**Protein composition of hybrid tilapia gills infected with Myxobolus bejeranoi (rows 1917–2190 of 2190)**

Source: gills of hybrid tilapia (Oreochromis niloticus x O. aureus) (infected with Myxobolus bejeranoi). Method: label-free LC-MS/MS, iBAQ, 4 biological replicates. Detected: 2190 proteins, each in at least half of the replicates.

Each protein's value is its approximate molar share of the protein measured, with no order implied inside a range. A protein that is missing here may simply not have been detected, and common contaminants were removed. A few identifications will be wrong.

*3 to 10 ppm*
id	protein
aass	aminoadipate-semiald
acad9	acyl-CoA dehydrogen
acat2	acetyl-CoA acetylt
acin1b	apoptotic chromat
ACLY	ATP citrate lyase
acot7	acyl-CoA thioeste
AFDN	afadin, adherens ju
agt	angiotensinogen
ANK3	ankyrin 3
ANPEP	aminopeptidase Ey
ap1g1	adaptor related pr
apbb1ip	amyloid beta prec
APOB	apolipoprotein B-10
ARHGAP4	
arsa	arylsulfatase A
as3mt	arsenite methyltran
asns	asparagine syntheta
ATG7	autophagy related 7
cab39l1	calcium-binding p
capn9	calpain 9
chd4a	chromodomain-helicas
chmp4bb	charged multives
cluha	clustered mitochon
cnot1	CCR4-NOT transcript
COL2A1	collagen type II alp
coq8aa	coenzyme Q8A
cratb	carnitine O-acety
csnk1a1	casein kinase 1 al
cstf2	cleavage stimulatio
cwf19l1	CWF19 like cell
C_TRINITY_DN488693_c0_g1_i3_i1.p1	
dbt	dihydrolipoamide bra
DDX1	DEAD-box helicase 1
ddx46	
DIAPH1	diaphanous related
dnpep	aspartyl aminopept
DOCK2	dedicator of cytoki
eef2b	eukaryotic transla
ENPP2	ectonucleotide pyro
ENSONIP00000000547.2	deleted in malignant brain tumors 1 p
ENSONIP00000001018.2	host cell factor 1
ENSONIP00000001340.2	
ENSONIP00000002174.2	myosin heavy chain, fast skeletal mu
ENSONIP00000002672.2	
ENSONIP00000002978.2	cytokine-dependent hematopoietic cell
ENSONIP00000005131.2	suppression of tumorigenicity 14
ENSONIP00000005663.2	
ENSONIP00000005778.2	
ENSONIP00000009146.2	neural cell adhesion molecule 3
ENSONIP00000010403.2	
ENSONIP00000010455.2	
ENSONIP00000011411.2	
ENSONIP00000013385.2	
ENSONIP00000014463.2	oxoglutarate (alpha-ketoglutarate) dehy
ENSONIP00000015231.2	
ENSONIP00000017576.1	glycolipid transfer protein
ENSONIP00000018544.2	
ENSONIP00000021179.2	elastin microfibril interfacer 3a
ENSONIP00000022405.2	
ENSONIP00000022966.2	myosin-10
ENSONIP00000023591.2	
ENSONIP00000027003.1	von Willebrand factor A domain-conta
ENSONIP00000030500.1	
ENSONIP00000031906.1	
ENSONIP00000032213.1	granulin a
ENSONIP00000034166.1	
ENSONIP00000034664.1	ubiquitin-like modifier-activating e
ENSONIP00000035321.1	nectin-2
ENSONIP00000035757.1	calcium-dependent serine proteinase
ENSONIP00000036663.1	si:dkey-222n6.2
ENSONIP00000037732.1	sarcoplasmic/endoplasmic reticulum ca
ENSONIP00000039984.1	probable ATP-dependent RNA helicase
ENSONIP00000042341.1	A-kinase anchoring protein 9
ENSONIP00000045652.1	oxysterol-binding protein-related prot
ENSONIP00000045972.1	GTPase IMAP family member 8
ENSONIP00000058165.1	GTPase IMAP family member 4
ENSONIP00000058492.1	
ENSONIP00000059440.1	nuclear GTPase SLIP-GC-like
ENSONIP00000060320.1	
ENSONIP00000063894.1	
ENSONIP00000066519.1	NADH:ubiquinone oxidoreductase subun
ENSONIP00000067222.1	
ENSONIP00000068348.1	
ENSONIP00000069204.1	
ENSONIP00000069915.1	NACHT, LRR and PYD domains-containing p
ENSONIP00000071742.1	E3 ubiquitin-protein ligase TR
ENSONIP00000079329.1	carnitine O-palmitoyltransferase 1, liv
EPB41L3	protein 4.1
EPS15	epidermal growth
erap2	endoplasmic retic
ero1a	endoplasmic reticulu
ethe1	ETHE1 persulfide d
exoc7	exocyst complex comp
f9b	coagulation factor I
faf1	Fas associated fact
fbp1a	fructose-1,6-bisph
FCGBP	Fc fragment of IgG
fech	ferrochelatase
fen1	flap structure-speci
FMNL1	formin-like 1a
fn1a	fibronectin
gclc	glutamate-cysteine
GCN1	GCN1 activator of EIF
git2b	ARF GTPase-activat
gpa33a	cell surface A33 a
grpel1	GrpE like 1, mitocho
gys1	glycogen synthase 1
hexa	hexosaminidase subun
hip1	huntingtin interac
hpdb	4-hydroxyphenylpyru
hsc70	heat shock cognate
itgb4	integrin, beta 4
lin7c	lin-7 homolog C, c
lman2lb	VIP36-like protein
LOXL4	lysyl oxidase homo
LRPPRC	leucine rich pent
man2b1	mannosidase alpha c
mccc1	methylcrotonoyl-C
mcu	mitochondrial calci
me2	malic enzyme 2
MERTK	tyrosine-protein
mgst3a	microsomal glutathi
mogs	mannosyl-oligosaccha
mrc1b	macrophage mannos
mthfd1b	methylenetetrahydr
mtrex	Mtr4 exosome RNA he
myh7ba	myosin-7
MYO1D	myosin ID
nmt1a	N-myristoyltransfer
nup107	nucleoporin 107
nup133	nucleoporin 133
nup160	nucleoporin 160
nup88	nucleoporin 88
optn	optineurin
pa2g4a	proliferation-ass
papss1	3-phosphoadenosin
pcyox1	prenylcysteine oxi
pds5a	PDS5 cohesin associ
pdxdc1	pyridoxal dependent
pnn	pinin, desmosome as
polr2c	RNA polymerase II su
PPIP5K1	diphosphoinositol
ppp6r2a	serine/threonin
prep	prolyl endopeptidas
prpf8	pre-mRNA processi
psmg2	proteasome assembl
ptpn1	tyrosine-protein
ptpn2b	tyrosine-protein
pvalb4	parvalbumin beta
rab5b	ras-related protei
RAB8A	RAB8A, member RAS
RASA1	RAS p21 protein a
rbm12bb	RNA binding moti
rock1	Rho-associated, c
rps6ka1	ribosomal protei
rrbp1a	ribosome-binding
sart3	spliceosome associ
scrn3	secernin 3
septin9a	septin-9
SF3B1	splicing factor 3
SLC44A2	solute carrier f
slc4a1b	solute carrier f
smarca4a	SWI/SNF related, m
smarca5	SWI/SNF related,
spra	sepiapterin reductas
stat5b	signal transducer
thbs1	Oreochromis nilot
thoc1	THO complex 1
TJP1	tight junction prot
tm9sf3	transmembrane 9
tm9sf4	transmembrane 9 s
tmem214	transmembrane pr
TMEM43	transmembrane pro
tnn	tenascin N
tnnt1	troponin T type 1 (sk
TNS1	tensin 1b
tomm70a	translocase of o
tprb	translocated promote
unc45a	unc-45 myosin cha
vps28	VPS28 subunit of
zap70	tyrosine-protein ki
zgc:162698	transmembrane

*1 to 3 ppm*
id	name
acaca	acetyl-CoA carboxyl
ADAP1	arf-GAP with dual PH
agrn	agrin
akap8l	A-kinase anchor pr
ap3d1	adaptor related pr
ARHGAP45	
ATP6V1C1	ATPase H+ trans
bin1b	bridging integrat
B_TRINITY_DN56705_c1_g1_i2_i1.p1	
cstf3	cleavage stimulatio
ctsla	cathepsin L1
DCTN1	dynactin subunit 1
ddb1	damage specific DNA
dkc1	dyskerin pseudouri
DNAJC13	DnaJ heat shock p
ecpas	Ecm29 proteasome ad
eif4g1a	eukaryotic trans
ENSONIP00000000230.1	fascin
ENSONIP00000005730.2	
ENSONIP00000006285.2	
ENSONIP00000008962.2	
ENSONIP00000010430.1	envoplakin
ENSONIP00000011789.2	
ENSONIP00000015693.2	alpha-2-macroglobulin-like protein 1
ENSONIP00000018882.2	
ENSONIP00000019886.2	phospholipase D3
ENSONIP00000020727.2	
ENSONIP00000027809.1	laminin subunit alpha 4
ENSONIP00000028262.1	low-density lipoprotein receptor
ENSONIP00000038293.1	mucin 5.3
ENSONIP00000039945.1	lysosome membrane protein 2
ENSONIP00000050804.1	uncharacterized LOC100710899
ENSONIP00000060285.1	GTPase IMAP family member 8
ENSONIP00000063860.1	protein asteroid homolog 1
ENSONIP00000064162.1	F-actin-uncapping protein LRRC16A
ENSONIP00000067950.1	alpha-2-macroglobulin-like
ENSONIP00000077122.1	deleted in malignant brain tumors 1 pr
ENSONIP00000079412.1	paired amphipathic helix protein Sin3
flii	FLII actin remodelin
GLG1	golgi glycoprotein 1a
gnai1	guanine nucleotide
GOLGA4	golgin A4
GOLGB1	golgin B1
HUWE1	
ide	insulin-degrading en
igf2bp1	insulin-like growt
kank2	KN motif and ankyri
myh7l	myosin-7
MYO1B	myosin IB
nup205	nucleoporin 205
opa1	OPA1 mitochondrial
parp14rs1	poly
phex	phosphate regulatin
plcd1a	phospholipase C de
pnp6	purine nucleoside phos
ppp2r5cb	serine/threonine-
PTBP3	polypyrimidine trac
pum1	pumilio RNA binding
rfc2	replication factor C
sacm1la	SAC1 like phosph
scrib	scribble planar ce
synm	synemin
thrap3b	thyroid hormone
upf1	UPF1 RNA helicase
usp9	ubiquitin specific
vps26bl	vacuolar protein
xpo7	exportin 7

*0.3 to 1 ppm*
gene_or_accession	description
agps	alkylglycerone phos
arfgap3	ADP ribosylatio
A_TRINITY_DN5660_c0_g1_i3_i1.p1	
baiap2a	brain-specific a
CMPK2	cytidine/uridine m
cpox	coproporphyrinogen
CPZ	carboxypeptidase Z
CUL7	cullin 9
C_TRINITY_DN332_c0_g1_i1_i1.p1	
EMC1	ER membrane protei
emilin1a	
ENSONIP00000041202.1	myosin-10
ENSONIP00000056369.1	
ENSONIP00000075491.1	
mars1	methionyl-tRNA synth
RANBP2	E3 SUMO-protein
ryr1b	ryanodine receptor
sec23ip	SEC23 interactin
stx7	syntaxin 7
tfr1a	transferrin recepto
UBR4	ubiquitin protein l
ythdf2	YTH N6-methylade

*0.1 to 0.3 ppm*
id	name
ccdc57	fatty acid syntha
ENSONIP00000014772.2	crystallin beta-gamma domain contai
ENSONIP00000019679.2	